**Blood plasma of haptoglobin-knockout versus C57BL/6 mice before infection**

Plasma from uninfected haptoglobin-knockout (Hp-/-) mice was compared with plasma from C57BL/6 controls. The knockout removes haptoglobin, the plasma protein that captures free haemoglobin for clearance by macrophages.

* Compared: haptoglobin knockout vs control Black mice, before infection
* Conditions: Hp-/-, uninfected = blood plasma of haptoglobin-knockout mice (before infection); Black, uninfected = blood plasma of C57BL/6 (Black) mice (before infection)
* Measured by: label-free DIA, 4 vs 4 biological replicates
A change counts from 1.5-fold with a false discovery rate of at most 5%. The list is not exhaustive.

Of 916 proteins tested, none was higher and 1 lower in “Hp-/-, uninfected” than in “Black, uninfected”.

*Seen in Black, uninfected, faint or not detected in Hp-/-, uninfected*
symbol	protein_id	protein	replicates_detected
Hp	Q61646	Haptoglobin	4/4

Haptoglobin was detected only in control plasma, confirming the knockout.